# SAOUHSC_00156 – DUF871 domain-containing protein, Staphylococcus aureus [Q2G1G7]

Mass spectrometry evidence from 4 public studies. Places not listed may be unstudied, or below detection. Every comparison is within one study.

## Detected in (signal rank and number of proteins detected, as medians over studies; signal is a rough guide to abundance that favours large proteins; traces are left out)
cultured cells  rank 960 of 1600 (2 studies, 800 to 1100)

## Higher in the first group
sorafenib-resistant isolate (3rd) vs wild type, in Staphylococcus aureus NCTC 8325 cells grown in B medium: 1.6× (n=4)

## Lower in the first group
monensin-resistant mutant 3 vs susceptible parent strain, in Staphylococcus aureus USA300 JE2 strains grown in Mueller-Hinton broth: 1.5× (n=2)
3.13 µM I16 vs DMSO, exponential phase, in Staphylococcus aureus NCTC 8325 cultures in exponential growth phase: 2.7× (n=3)
3.13 µM I16 vs DMSO, stationary phase, in Staphylococcus aureus NCTC 8325 cultures in stationary growth phase: 2.2× (n=3)